== Rab6a, Ras-related protein Rab-6A, Rattus norvegicus ==

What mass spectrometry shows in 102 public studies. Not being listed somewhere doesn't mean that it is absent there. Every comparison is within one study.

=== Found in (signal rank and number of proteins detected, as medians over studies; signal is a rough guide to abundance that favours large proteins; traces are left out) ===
- cultured neuronal cells | #120 of 6300 (1 study)
- prostate | #98 of 3900 (1 study)
- oligodendrocyte precursor cells | #140 of 3400 (1 study)
- spinal dorsal horn | #98 of 1700 (1 study)
- retina | #66 of 690 (1 study)
- cerebellum molecular layer | #240 of 5100 (1 study)
- INS-1 832/13 cells | #210 of 3200 (1 study)
- cerebellar white matter | #260 of 4900 (1 study)
- NR8383 cells | #230 of 3700 (2 studies, 210 to 260)
- trigeminal ganglion | #290 of 4800 (1 study)
- lung | #350 of 5100 (3 studies, 150 to 1000)
- spinal cord | #370 of 5500 (4 studies, 75 to 980)
- neocortex | #300 of 3300 (1 study)
- C6 cells | #220 of 1300 (1 study)
- glomerulus | #470 of 6200 (1 study)
- spleen | #320 of 2600 (1 study)
- NR8383 macrophages | #240 of 1300 (1 study)
- cochlea | #300 of 2000 (1 study)
- nucleus accumbens | #570 of 5900 (2 studies, 490 to 640)
- INS-1E cells | #600 of 6300 (2 studies, 480 to 720)
- left atrium | #590 of 5600 (1 study)
- right atrium | #610 of 5700 (1 study)
- astrocytes | #500 of 3700 (1 study)
- bone marrow mesenchymal stromal cells | #800 of 7300 (1 study)
- brain | #530 of 3000 (8 studies, middle half 280 to 770)
- primitive heart tube | #820 of 7100 (1 study)
- lateral septum | #620 of 3800 (1 study)
- spermatids | #680 of 4200 (1 study)
- R28 cells | #710 of 4200 (1 study)
- INS-1 cells | #800 of 5000 (1 study)
- atrial cardiomyocytes | #740 of 4400 (1 study)
- kidney tubules | #870 of 5900 (1 study)
- spermatocytes | #760 of 4300 (1 study)
- PC12 cells | #710 of 3600 (3 studies, 390 to 960)
- testis | #660 of 3000 (4 studies, 150 to 1000)
- cardiac fibroblasts | #640 of 2800 (1 study)
- heart primordium | #1000 of 7200 (1 study)
- hippocampus | #820 of 4400 (9 studies, middle half 320 to 1100)
- neurointermediate lobe of pituitary | #1200 of 7400 (2 studies, 960 to 1500)
- right ventricle | #1100 of 5300 (1 study)
- cardiomyocytes | #950 of 4000 (3 studies, 670 to 1200)
- cortical neurons | #890 of 3300 (2 studies, 670 to 1100)
- blood | #580 of 1400 (1 study)
- Sertoli cells | #1100 of 4400 (1 study)
- left ventricle | #1200 of 5400 (1 study)
- heart | #1100 of 4200 (9 studies, middle half 880 to 1800)
- RCS cells | #970 of 3400 (1 study)
- colon | #800 of 1800 (1 study)
- kidney | #1300 of 4000 (6 studies, 380 to 1600)
- visual cortex | #920 of 1900 (1 study)
- liver | #1200 of 3300 (12 studies, middle half 1100 to 1400)
- biotube graft | #860 of 1600 (1 study)
- medial amygdala | #1500 of 4500 (1 study)
- skeletal muscle | #1100 of 2600 (2 studies, 420 to 1800)
- submandibular gland | #1500 of 4700 (1 study)
- heart ventricle | #1000 of 2100 (1 study)
- heart left ventricle | #1300 of 3400 (3 studies, 370 to 1700)
- frontal cortex | #1900 of 5800 (2 studies, 260 to 3600)
- urine | #1200 of 1900 (1 study)
- primary hepatocytes | #1300 of 2200 (1 study)
- medial prefrontal cortex | #2100 of 4500 (1 study)
- thymus | #2600 of 3800 (1 study)

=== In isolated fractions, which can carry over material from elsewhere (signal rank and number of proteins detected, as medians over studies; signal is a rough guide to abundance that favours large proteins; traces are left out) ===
- brain, synaptic vesicles | #40 of 2300 (2 studies, 40 to 41)
- INS-1E cells, membranes | #470 of 9300 (1 study)
- prefrontal cortex, cytosol | #180 of 1200 (2 studies)
- L6 myoblasts, membranes | #460 of 6200 (1 study)
- cultured neuronal cells, culture medium | #320 of 2900 (1 study)
- cultured neurons, membranes | #310 of 2300 (1 study)
- hippocampus, synaptoneurosomes | #410 of 3800 (1 study)
- prefrontal cortex, synaptosol | #210 of 850 (1 study)
- PC12 cells, culture medium | #290 of 1600 (2 studies, 210 to 370)
- prefrontal cortex, non-synaptic mitochondria | #240 of 960 (1 study)
- INS-1E cells, nucleus | #760 of 9300 (1 study)
- right ventricle, mitochondria | #420 of 2500 (1 study)
- cardiomyocytes, membranes and myofilaments | #360 of 1500 (1 study)
- prefrontal cortex, synaptosomes | #490 of 1800 (1 study)
- liver, microsomes | #900 of 5400 (1 study)
- INS-1E cells, cytoplasm | #1000 of 6800 (1 study)

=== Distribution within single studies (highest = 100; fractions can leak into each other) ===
- right atrium 100, left atrium 99, right ventricle 48, left ventricle 45
- brain 100, lung 49, testis 44, kidney 27, down to heart 12
- testis 100, lung 96, kidney 73, skeletal muscle 41
- brain 100, testis 59, kidney 40, liver 32
- fractions of INS-1E cells: membranes 100, whole 92, nucleus 83, cytoplasm 48

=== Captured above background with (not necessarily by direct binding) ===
- UV crosslinking vs no UV, after pacSph labelling, in streptavidin pull-downs of pacSph-labelled sphingolipid-protein complexes from Sgpl1-knockout rat Ins1E cells: 3.5-fold (n=4, technical repeats)

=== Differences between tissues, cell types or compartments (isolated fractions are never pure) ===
- synaptic vesicle fraction vs synaptosome fraction, in Rattus norvegicus brain: 7.7-fold higher (n=3)
- brain vs liver, in Rattus norvegicus: 3.2-fold higher (n=3)
- cytoplasm vs total lysate, in Rattus norvegicus INS-1E cells: 2.5-fold lower (n=3)
- left atrium vs left ventricle, in heart tissue of rats: 2.2-fold higher (n=3)
- liver vs brain, in Rattus norvegicus: 5-fold lower (n=8, technical repeats)
- skeletal muscle vs liver, both fresh frozen, in Rattus norvegicus: 2.4-fold lower (n=4)
- right atrium vs right ventricle, in heart tissue of rats: 2-fold higher (n=3)
- leg muscle vs kidney, in Rattus norvegicus: 1.6-fold lower (n=4)
- testis vs liver, in Rattus norvegicus: 1.9-fold higher (n=3)